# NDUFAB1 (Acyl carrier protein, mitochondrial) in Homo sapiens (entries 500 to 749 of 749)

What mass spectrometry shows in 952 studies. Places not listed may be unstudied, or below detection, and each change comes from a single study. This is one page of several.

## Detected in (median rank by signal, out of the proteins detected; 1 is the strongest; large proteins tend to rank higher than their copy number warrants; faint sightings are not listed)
- OKF6/TERT1 cells	no. 2400 of 4100 (1 study)
- EGI-1 cells	no. 2800 of 5800 (1 study)
- SW1463 cells	no. 3400 of 8600 (1 study)
- medulloblastoma tumor	no. 3400 of 8300 (1 study)
- pancreatic tumor epithelium	no. 2100 of 3200 (1 study)
- low-density neutrophils	no. 2100 of 3200 (1 study)
- induced hepatocytes	no. 2900 of 5900 (1 study)
- Ewing sarcoma cells	no. 3200 of 7300 (1 study)
- SK-N-BE(2) cells	no. 3000 of 6600 (2 studies, 1000 to 5100)
- A673 cells	no. 2900 of 5900 (2 studies, 2100 to 3700)
- iPSC-derived microglia	no. 3000 of 6500 (3 studies, 690 to 4300)
- ileum	no. 2300 of 3500 (1 study)
- SW1990 cells	no. 3200 of 7000 (1 study)
- Kasumi-1 cells	no. 2800 of 5200 (2 studies, 2500 to 3000)
- temporal artery	no. 2500 of 4200 (1 study)
- SNU-C5 cells	no. 3400 of 8000 (1 study)
- Caco-2 cells (Homo sapiens with Severe acute respiratory syndrome coronavirus 2)	no. 2800 of 5100 (4 studies, 1900 to 4100)
- A549 cells (Homo sapiens with Simian adenovirus Y25 with Severe acute respiratory syndrome coronavirus 2)	no. 3100 of 6400 (1 study)
- induced neurons	no. 3200 of 6900 (4 studies, 1400 to 4400)
- MFM223 and MDA-MB-231 cells	no. 3300 of 6900 (1 study)
- NIH:OVCAR-3 cells	no. 2800 of 4900 (1 study)
- astrocytes (Homo sapiens with Human immunodeficiency virus 1 with Severe acute respiratory syndrome coronavirus 2)	no. 2900 of 5600 (1 study)
- urothelial cells (Homo sapiens with BK polyomavirus)	no. 3400 of 7500 (1 study)
- synovial membrane	no. 3300 of 7000 (1 study)
- vertebra	no. 3000 of 5700 (1 study)
- meibomian gland carcinoma cells	no. 2400 of 3800 (1 study)
- hepatocyte-like cells	no. 2300 of 3300 (1 study)
- coronary artery smooth muscle cells	no. 2400 of 3600 (2 studies, 2300 to 2500)
- H4 neuroglioma cells	no. 2400 of 3500 (1 study)
- retina	no. 2600 of 4100 (2 studies, 1100 to 4000)
- teratoma	no. 2400 of 3400 (1 study)
- A1847 cells	no. 2700 of 4400 (1 study)
- ES-2 cells	no. 2800 of 4800 (1 study)
- SUM159PT cells	no. 3000 of 5600 (3 studies, 360 to 3400)
- diffuse intrinsic pontine glioma cells	no. 2500 of 3800 (1 study)
- LS1034 cells	no. 3600 of 7900 (1 study)
- intestinal organoid monolayers (Homo sapiens with microbial community)	no. 3300 of 6300 (1 study)
- JHOC-5 cells	no. 3400 of 6900 (2 studies, 2600 to 4200)
- IGROV1 cells	no. 3000 of 5200 (1 study)
- intermediate monocytes	no. 2600 of 4100 (1 study)
- urothelial cells	no. 3600 of 7500 (1 study)
- mesenchymal stem cells	no. 2900 of 4800 (2 studies, 1500 to 4300)
- anterior lens capsule	no. 3100 of 5500 (1 study)
- myotubes	no. 2900 of 4800 (1 study)
- MCF7 and T47D cells	no. 3600 of 7400 (1 study)
- CD34+ hematopoietic stem/progenitor cells	no. 3500 of 7000 (1 study)
- fibroblasts	no. 3300 of 6200 (2 studies, 1900 to 4800)
- melanoma	no. 3700 of 7400 (2 studies, 2600 to 4700)
- iPSC-derived neural cells	no. 3900 of 8300 (1 study)
- fibroblasts (Homo sapiens with Human betaherpesvirus 5)	no. 3600 of 6900 (1 study)
- iPSC-derived neuronal cells	no. 3900 of 7600 (1 study)
- pelvis	no. 3300 of 5400 (1 study)
- brain microvascular endothelial cells	no. 3300 of 5300 (3 studies, 1400 to 3300)
- CaOV3 cells	no. 3200 of 5000 (1 study)
- testis	no. 3500 of 5700 (1 study)
- cultured breast cell line	no. 3800 of 6900 (1 study)
- NCI-H2030 cells	no. 3800 of 6500 (2 studies, 3300 to 4300)
- renal proximal tubular epithelial cells (Homo sapiens with BK polyomavirus)	no. 4100 of 7500 (1 study)
- renal proximal tubular epithelial cells	no. 4200 of 7500 (1 study)
- ARPE-19 cells	no. 4600 of 8300 (1 study)
- KBM-7 cells	no. 4400 of 7500 (1 study)
- Ewing sarcoma xenograft tumors (Homo sapiens with Mus musculus)	no. 3800 of 5600 (1 study)
- 1BR3-hTERT cells	no. 4500 of 7400 (1 study)
- HFFF-TERT fibroblasts (Homo sapiens with human cytomegalovirus)	no. 4000 of 5800 (1 study)
- OECM-1 cells	no. 4300 of 6700 (1 study)
- colon organoids	no. 4700 of 7400 (1 study)
- CD8+ CAR-T cells	no. 4400 of 6400 (1 study)
- SK-MEL-147 cells	no. 5000 of 8000 (1 study)
- SK-MEL-2 cells	no. 4500 of 6600 (1 study)
- LNCaP AI cells	no. 4600 of 6700 (1 study)
- SU.86.86 cells	no. 5000 of 7900 (1 study)
- NCI-H1568 cells	no. 4800 of 7200 (1 study)
- BLM cells	no. 5000 of 7700 (1 study)
- metastatic pancreatic ductal adenocarcinoma tumor	no. 4800 of 7000 (1 study)
- KYSE-270 cells	no. 5300 of 8300 (1 study)
- trophectoderm-like cells	no. 5600 of 8600 (1 study)
- embryoid bodies	no. 6000 of 9500 (1 study)
- T-REx-293 cells	no. 5900 of 8900 (1 study)

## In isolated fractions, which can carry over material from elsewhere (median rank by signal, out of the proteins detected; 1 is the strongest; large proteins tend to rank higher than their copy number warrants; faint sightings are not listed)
- HAP1 cells, mitochondria	no. 140 of 2700 (1 study)
- K562 cells, mitochondria soluble fraction	no. 140 of 2200 (1 study)
- HCT116 cells, mitochondria	no. 160 of 2700 (1 study)
- HEK293T cells, mitochondria	no. 170 of 2700 (2 studies, 90 to 240)
- SH-SY5Y cells, cell surface	no. 170 of 2300 (1 study)
- MCF-12F cells, mitochondria	no. 180 of 2100 (1 study)
- retina, RIPA buffer extract	no. 290 of 4600 (1 study)
- HEK293 cells, mitochondria	no. 270 of 3400 (5 studies, 110 to 790)
- T47D cells, mitochondria	no. 210 of 2100 (1 study)
- hippocampus, lysis buffer extract	no. 330 of 4300 (1 study)
- retina, lysis buffer extract	no. 340 of 4400 (1 study)
- hippocampus, RIPA buffer extract	no. 390 of 4200 (1 study)
- brain white matter, myelin	no. 410 of 4600 (1 study)
- IMR-90 cells, soluble fraction	no. 520 of 7100 (1 study)
- skeletal muscle, mitochondria-enriched fraction	no. 210 of 1100 (1 study)
- HEK293 cells, nucleoplasm	no. 410 of 4000 (1 study)
- MDA-MB-231 cells, mitochondria	no. 340 of 2100 (1 study)
- K562 cells, mitochondria	no. 450 of 3100 (1 study)
- NCCIT cells, membranes	no. 460 of 3400 (1 study)
- PC-3 cells, membranes	no. 540 of 4600 (1 study)
- HD-MB03 cells, nucleus	no. 390 of 2200 (1 study)
- HCT116 cells, nucleus	no. 540 of 3500 (1 study)
- Jurkat cells, SMA-resistant membranes	no. 360 of 1500 (1 study)
- IMR-90 cells, insoluble fraction	no. 790 of 7300 (1 study)
- SK-N-AS cells, plasma membrane	no. 690 of 4400 (1 study)
- pancreatic ductal adenocarcinoma cells, secretome	no. 590 of 3100 (1 study)
- Kelly cells, plasma membrane	no. 620 of 3400 (1 study)
- HCT116 cells, membranes	no. 700 of 3800 (1 study)
- K562 cells, mitochondria insoluble fraction	no. 610 of 2700 (1 study)
- engineered vascular tissue, soluble extract	no. 1100 of 8100 (1 study)
- 16HBE14o- cells, microvesicles	no. 780 of 3800 (1 study)
- SK-N-BE(2)-C cells, plasma membrane	no. 900 of 4900 (1 study)
- virions (Human betaherpesvirus 5 with Homo sapiens)	no. 680 of 2800 (1 study)
- U2OS cells, mitochondria-enriched membranes	no. 820 of 3900 (1 study)
- umbilical vein endothelial cells, mitochondria	no. 740 of 2900 (1 study)
- DOK cells, migrasomes	no. 660 of 2300 (1 study)
- iPSC-derived cardiac fibroblast matrix, decellularized extracellular matrix	no. 1100 of 5700 (1 study)
- HEK293 cells, soluble fraction	no. 990 of 4200 (1 study)
- neuroblastoma xenograft, plasma membrane	no. 1000 of 4300 (1 study)
- RPMI 8226 cells, cell surface	no. 950 of 3400 (1 study)
- NB-EBC1 cells, plasma membrane	no. 1200 of 5000 (1 study)
- SW480 cells, culture medium	no. 1400 of 5100 (1 study)
- NLF cells, plasma membrane	no. 1300 of 4300 (1 study)
- LS1034 cells, culture medium	no. 1700 of 5700 (1 study)
- cerebral cortex, microvessels	no. 1800 of 6100 (1 study)

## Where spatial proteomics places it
- mitochondrion	U2OS cells, NCI-H1975 cells, NCI-H2009 cells, Flp-In 293 cells, MRC-5 cells, fibroblasts, HFFF2 cells, liver, HEK293 cells, SGBS adipocytes, iNeurons, iPSC-CMs, A549 cells

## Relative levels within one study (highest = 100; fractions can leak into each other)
- bone cancer cell lines 100, prostate cancer cell lines 81, haematopoietic and lymphoid cancer cell lines 72, upper aerodigestive tract cancer cell lines 71, down to thyroid cancer cells 28
- SK-BR-3 cells 100, MCF7 cells 86, HCC1569 cells 80, LCC2 cells 78, down to HCC1187 cells 51
- MCF7 cells 100, T47D cells 95, HCC1419 cells 80, HCC38 cells 68, down to HCC1143 cells 40
- hepatocytes 100, Kupffer cells 88, liver sinusoidal endothelial cells 18, hepatic stellate cells 15
- SUP-B15 cells cell surface 100, EBV B lymphoblastoid cells cell surface 46, BV-173 cells cell surface 43, REH cells cell surface 36, down to KOPN-8 cells cell surface 11
- HL-60 cells 100, OCI-AML2 cells 75, SET-2 cells 72, PLB-985 cells 68, down to EOL-1 cells 27
- 2102Ep cells 100, embryonic stem cells 67, foreskin fibroblasts 41
- HepG2 cells 100, Hep3B cells 92, HuH-1 cells 83, SNU-387 cells 78, down to HLF cells 47
- MCF7 cells 100, NCI-H2030 cells 79, K562 cells 74, SK-MEL-2 cells 57, down to LPS141 cells 26
- MIA PaCa-2 cells 100, HPAC cells 77, PANC-1 cells 59, Panc 10.05 cells 56, down to SW1990 cells 17
- HepG2 cells 100, Hep3B cells 92, HuH-1 cells 84, SNU-387 cells 77, down to HLF cells 46
- NCI-H1437 cells culture medium 100, NCI-H23 cells culture medium 54, NCI-H1975 cells culture medium 32
- KURAMOCHI cells 100, OVSAHO cells 66, A2780 cells 55, JHOC-5 cells 51, down to SK-OV-3 cells 22
- MCF10A cells 100, BT-549 cells 56, MDA-MB-231 cells 26
- fractions of MDA-MB-231 cells: motile vesicles 100, large extracellular vesicles 63, blebbisomes 39

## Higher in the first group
- SARS-CoV-2 infection vs mock, both vehicle-treated, in primary normal human bronchial epithelial cells (NHBE) grown in culture: 1.6x (n=6)
- indisulam (24 h) vs DMSO, in human HCT116 cells: 2.1x (n=6)
- abasic-modified miR-34a vs negative control siRNA, in human HEK293T cells: 1.4x (n=5)
- narciclasine (24 h) vs DMSO, in human HMC3 microglial cells: 1.7x (n=3)
- Torin2 (24 h) vs DMSO, in human HMC3 microglial cells: 1.8x (n=3)
- RSL3 vs vehicle (DMSO), in human HT-1080 fibrosarcoma cells: 1.4x (n=3)
- replicative senescent vs proliferative, in NP-40-insoluble fraction of human IMR90 lung fibroblasts: 2.6x (n=4)
- replicative senescent vs proliferative, both ATP-supplemented, in NP-40-insoluble fraction of human IMR90 lung fibroblasts: 1.6x (n=4)
- Inflachromene (5 days) vs untreated, in proliferative early-passage human IMR90 lung fibroblasts: 1.6x (n=3)
- aneurysm tissue without thrombus vs control aorta, in infrarenal abdominal aorta tissue from human adults: 2.6x (n=5)
- day 60 vs day 5 of maturation, wild type, in human iPSC-derived cardiomyocytes: 5.9x (n=3)
- day 60 vs day 5 of maturation, cTnC D65A mutant, in human iPSC-derived cardiomyocytes: 1.8x (n=3)
- day 1 vs day 0 of doxycycline-induced NGN3 differentiation, in human NGN3-inducible iPSC-derived neurons (NGN3m line) differentiated in culture: 1.9x (n=3)
- day 3 vs day 0 of doxycycline-induced NGN3 differentiation, in human NGN3-inducible iPSC-derived neurons (NGN3m line) differentiated in culture: 2.6x (n=3)
- day 5 vs day 0 of doxycycline-induced NGN3 differentiation, in human NGN3-inducible iPSC-derived neurons (NGN3m line) differentiated in culture: 2.6x (n=3)
- day 17 of differentiation vs day 0 iPSCs, in human Ff-I01 iPSCs differentiated into hepatocyte-like cells in 2D culture: 1.6x (n=2)
- apical-out suspension culture vs Matrigel culture, both in differentiation medium for 6 days, in human jejunal enteroids derived from adult stem cells: 1.5x (n=4)
- activation for 18 h vs unstimulated, in human Jurkat T cells: 1.6x (n=3)
- imatinib-resistant ImR vs parental K562, both drug-free, in human K562 chronic myeloid leukemia cells and their imatinib-resistant derivative ImR: 1.6x (n=4)
- LNCaP prostate cancer cells vs benign RWPE-1 cells, both in MEM, in human LNCaP prostate cancer cells vs human RWPE-1 benign prostate epithelial cells: 1.6x (n=3)
- co-culture with neural progenitor cells vs spheroids alone, in human MCF-7 breast cancer cells FACS-sorted from 3D spheroids: 2.1x (n=4)
- palbociclib (7 days) vs DMSO, in serum-free culture medium of human MDA-MB-231 breast cancer cells: 1.4x (n=3)
- IGF1 supplementation vs none, day 8 of differentiation, in primary human myotubes differentiated in culture from skeletal muscle myoblasts in serum-free medium: 1.6x (n=4)
- day 10 vs day 1 of differentiation, with IGF1, in primary human myotubes differentiated in culture from skeletal muscle myoblasts in serum-free medium: 1.7x (n=4)
- vvDD-IL2 vaccinia virus infection vs mock, in human PANC-1 pancreatic carcinoma cells: 1.4x (n=4)
- day 59 duct-like organoids vs day 13 pancreatic progenitors, in pancreatic cells differentiated in vitro from human embryonic stem cell line HUES8: 1.5x (n=3)
- palbociclib 6 days vs 2 days, in human RPE1 cells arrested in G1 with palbociclib: 1.5x (n=3)
- enlarged cells vs contact-inhibited cells, both in palbociclib for 6 days, in human RPE1 cells arrested in G1 with palbociclib: 1.5x (n=3)
- 10 µM TBBPS vs DMSO (8 days), in in vitro differentiated human SGBS adipocytes: 1.6x (n=4)
- differentiated vs undifferentiated, wild type, in human SH-SY5Y neuroblastoma cells: 5.3x (n=3)
- differentiation for 10 days vs undifferentiated, wild type, in human SH-SY5Y neuroblastoma cells: 1.9x (n=3)
- long-term endurance training vs untrained, in women, in vastus lateralis skeletal muscle of adult women: 1.3x (n=8)
- hypoxia vs normoxia, both at pH 7.4, in human SW1222 colorectal cancer cells: 3x (n=3)
- hypoxia vs normoxia, both at pH 6.4, in human SW1222 colorectal cancer cells: 1.6x (n=3)
- oxaliplatin vs untreated, both with scramble siRNA, in human SW620 colorectal cancer cells: 6.7x (n=3)
- oxaliplatin vs untreated, both with OGT knockdown, in human SW620 colorectal cancer cells: 3.7x (n=3)
- Semliki Forest virus infection vs mock, in human THP-1 cells: 1.9x (n=4)
- temozolomide for 6 days vs untreated, in human U251 glioblastoma cells under continuous temozolomide treatment: 1.7x (n=5)
- H2O2 (60 min) vs untreated, in chromatin fraction of human U2OS cells: 1.7x (n=4)

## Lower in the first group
- BT-549 triple-negative breast cancer cells vs non-tumorigenic MCF-10A cells, in human BT-549 breast cancer cells vs human MCF-10A breast epithelial cells: 1.6x (n=9)
- RS-35d (20 µM, 24 h) vs DMSO vehicle, in human BxPC-3 pancreatic ductal adenocarcinoma cells: 2.2x (n=3)
- SARS-CoV-2 infection (24 h) vs mock, in human Calu-3 cells: 1.3x (n=3)
- day 25 vs day 0 of differentiation, in human cerebral organoids derived from stem cells: 1.6x (n=4)
- day 43 vs day 0 of differentiation, in human cerebral organoids derived from stem cells: 1.6x (n=4)
- day 70 vs day 0 of differentiation, in human cerebral organoids derived from stem cells: 1.9x (n=4)
- day 120 vs day 0 of differentiation, in human cerebral organoids derived from stem cells: 2x (n=4)
- embryoid bodies vs iPSCs, in embryoid bodies differentiated from human hi12 iPSCs vs human hi12 induced pluripotent stem cells: 1.4x (n=3)
- 5 µM FRB44 vs untreated, in patient-derived GNS166 glioma stem cells cultured as adherent neural stem cell cultures: 2.1x (n=4)
- CSC-enriched spheroids in serum-free 3D culture vs adherent parental cells in serum-containing medium, in human HCT116 colorectal cancer cells: 2x (n=3)
- Barth syndrome vs non-failing donors, in left ventricular heart tissue of humans: 2.1x (n=13)
- MRPS31 knockout vs wild type, in human HEK293 cells: 2.4x (n=4)
- COX6B1 knockout vs wild type, in human HEK293 cells: 1.6x (n=3)
- CRISTA (SMIM26) knockout vs scramble control, in mitochondria isolated from human HEK293T cells: 1.6x (n=4)
- FOXRED1 knockout vs wild type, in human HEK293T cells: 2.7x (n=3)
- NDUFA8 knockout vs wild type, in human HEK293T cells: 1.5x (n=3)
- NDUFB10 knockout vs wild type, in human HEK293T cells: 2x (n=3)
- MG132 vs DMSO in complete medium, in human HEK293T cells: 1.8x (n=4)
- MG132 vs DMSO in cysteine-free medium, in human HEK293T cells: 2.6x (n=4)
- MLN4924 vs DMSO in cysteine-free medium, in human HEK293T cells: 1.5x (n=4)
- day 12 of hepatogenic differentiation vs day 0 undifferentiated, in human induced pluripotent stem cells undergoing hepatogenic differentiation: 1.6x (n=4)
- HNF4A DNA-binding domain deletion vs wild type, at day 9, in hepatic progenitor cells (day 9 of differentiation) derived from human embryonic stem cells: quantified only in Day 9 WT (n=4)
- HNF4A DNA-binding domain deletion vs wild type, at day 16, in immature hepatocytes (day 16 of differentiation) derived from human embryonic stem cells: 2.3x (n=4)
- Ngn2-induced neurons (18 days) vs hiPSCs, in human hiPSC-derived Ngn2-induced neurons vs human hiPSCs: 4.7x (n=2)
- day 4 of differentiation vs day 0 iPSCs, in human Ff-I01 iPSCs differentiated into hepatocyte-like cells in 2D culture: 1.5x (n=2)
- day 9 of differentiation vs day 0 iPSCs, in human Ff-I01 iPSCs differentiated into hepatocyte-like cells in 2D culture: 1.5x (n=3)
- day 11 of differentiation vs day 0 iPSCs, in human Ff-I01 iPSCs differentiated into hepatocyte-like cells in 2D culture: 1.4x (n=3)
- diabetic kidney disease vs non-diseased kidney, in formalin-fixed paraffin-embedded kidney explant tissue from humans: 1.7x (n=5)
- hepatocellular carcinoma tumor vs adjacent non-tumor tissue, in liver tissue from patients with hepatocellular carcinoma: 1.6x (n=124)
- lymphocyte-rich hepatocellular carcinoma vs adjacent normal tissue, in formalin-fixed paraffin-embedded liver tissue from patients with hepatocellular carcinoma: 1.7x (n=13)
- 10 nM R1881 vs ethanol vehicle, in human LNCaP cells grown in charcoal-stripped serum medium: 1.5x (n=3)
- TGF-β1 (10 days) vs untreated, in human MCF10A cells: 1.4x (n=2)
- 3T3-L1A-derived extracellular vesicles (2 µg/ml, 48 h) vs untreated, in human MCF-7 breast cancer cells: 2.4x (n=9)
- MDA-MB-231 triple-negative breast cancer cells vs non-tumorigenic MCF-10A cells, in human MDA-MB-231 breast cancer cells vs human MCF-10A breast epithelial cells: 3.7x (n=9)
- day 21 neural stem cells vs day 0 iPSCs, in 3D neural stem cell spheroids derived from human SBAD2 iPSCs by neural induction vs human SBAD2 induced pluripotent stem cells: 1.5x (n=5)
- DOT1L inhibitor plus EZH2 inhibitor vs DMSO, in human OCI-Ly18 diffuse large B cell lymphoma cells: 2x (n=4)
- STAU1 knockdown vs control, in human RD embryonal rhabdomyosarcoma cells: 1.6x (n=3)
- day 3 vs day 0 of neuronal induction, 2D culture, in human ReNcell neural stem cells differentiated into neurons: 1.4x (n=2)
- 2 days after wounding vs 1 day after wounding, in full-thickness skin biopsies from leg wounds of healthy older adults: 1.4x (n=14)
- 7 days after wounding vs 1 day after wounding, in full-thickness skin biopsies from leg wounds of healthy older adults: 1.5x (n=14)
- DOT1L inhibitor plus EZH2 inhibitor vs DMSO, in human SU-DHL-6 diffuse large B cell lymphoma cells: 1.8x (n=4)

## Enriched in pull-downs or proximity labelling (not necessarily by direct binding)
- TMEM126A-Flag pull-down vs wild-type control, digitonin, in anti-FLAG pull-downs from human cultured cells: 2.4x (n=3)
- NDUFAF5-HA pull-down vs mock, in anti-HA pull-downs from cultured human cells: quantified only in NDUFAF5-HA (n=5)
- hydroxylamine-treated (S-palmitoylated protein enrichment) vs no hydroxylamine control, in acyl-biotin exchange streptavidin pull-downs from human HEK293 cells: quantified only in hydroxylamine (n=4)
- anti-SSBP1 antibody vs control IgG, in antibody-guided proximity-labeling pull-downs from human HEK293T cells: quantified only in SSBP1 antibody (n=3)
- NDUFAB1-FLAG pull-down vs wild-type control pull-down, in anti-FLAG pull-downs from human HEK293T cells: 85x (n=3)
- Af1521 beads vs empty beads, with wild-type PARP14 expressed, in Af1521 macrodomain pull-downs from human HEK293T cells expressing YFP-PARP14 vs empty control-bead pull-downs from human HEK293T cells expressing YFP-PARP14: quantified only in WT Af1521 (n=5, technical repeats)
- NUDT5 Y74F-3xFlag pull-down vs untagged control pull-down, in anti-FLAG pull-downs from human HEK293T cells: 3x (n=3, technical repeats)
- 673A-Ald probe pull-down vs DMSO no-probe control, in streptavidin pull-downs from human cells with doxycycline-induced NRAS Q61R expression after 14 days of senescence induction: quantified only in 673A-Ald probe (n=4)
- surface biotinylation pull-down vs non-biotinylated control, in KMT2A-rearranged B-cell precursor acute lymphoblastic leukemia patient-derived xenograft cells isolated from spleens of NSG mice: quantified only in Biotinylated (n=11)
- Flag-Tet2CD pull-down vs empty vector pull-down, in anti-FLAG pull-downs from human SW480 colon cancer cells: quantified only in SW480 Tet2CD (n=3, technical repeats)
- Flag-Tet2CD pull-down vs empty vector pull-down, in anti-FLAG pull-downs from human SW620 colon cancer cells: quantified only in SW620 Tet2CD (n=3, technical repeats)

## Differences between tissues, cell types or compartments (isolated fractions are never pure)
- embryonal carcinoma cells vs foreskin fibroblasts, in Homo sapiens: 2.4x higher (n=3)
- primary adipocytes vs stromal vascular fraction, in Homo sapiens: 1.8x higher (n=7)
- density fraction 7 (mitochondria-enriched EVs) vs fraction 4 (endo-lysosomal-enriched EVs), in extracellular vesicles isolated by density gradient from postmortem brain tissue of individuals with Alzheimer's disease: 6x higher (n=8)
- density fraction 8 vs fraction 1, in extracellular vesicles isolated by density gradient from postmortem brain tissue of individuals with Alzheimer's disease: 6.8x higher (n=5)
- membrane/organelle fraction vs cytosol, resting cells, in Homo sapiens CD4+ T cells: 9.4x higher (n=3)
- embryonic stem cells vs foreskin fibroblasts, in Homo sapiens: 1.6x higher (n=3)
- microsomes vs cell lysate, in human HEK293T cells expressing cleavable epitope-tagged SEC61b: 1.4x lower (n=3)
- hepatic stellate cells vs hepatocytes, in Homo sapiens: 4.1x lower (n=3)
- hiPS cells vs HEK293 cells, both carrying inducible KRAB-dCas9, in Homo sapiens: 1.9x higher (n=3)
- KURAMOCHI vs NIHOVCAR3 cells, in Homo sapiens: 2.2x higher (n=6)
- KURAMOCHI vs CAOV3 cells, in Homo sapiens: 2.8x higher (n=6)
- liver sinusoidal endothelial cells vs hepatocytes, in Homo sapiens: 4.7x lower (n=3)
- MoVes vs small EVs, in extracellular vesicles from human MDA-MB-231 breast cancer cells: quantified only in MoVes (n=3)
- PC3 vs 22RV1 cells, both vehicle controls in full medium, in Homo sapiens: 2.7x lower (n=2)
- SCC-25 cells vs HSC-6 cells, in Homo sapiens: 1.7x higher (n=3)
- skull vs pelvis, in Homo sapiens: 1.5x higher (n=15)
- subacromial bursa vs supraspinatus tendon, in Homo sapiens: 2.5x higher (n=7)

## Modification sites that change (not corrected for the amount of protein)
- K92 acetylation (O14561): KANSL2 knockout vs wild type, in human JJN3 multiple myeloma cells: 1.8x lower (n=4)
- K97 acetylation (O14561): KANSL2 knockout vs wild type, in human JJN3 multiple myeloma cells: 1.5x lower (n=4)
- Y155 tyrosine phosphorylation (O14561): CSK inhibitor (120 min) vs DMSO, in human TMD8 B-cell lymphoma cells: 1.7x lower (n=3)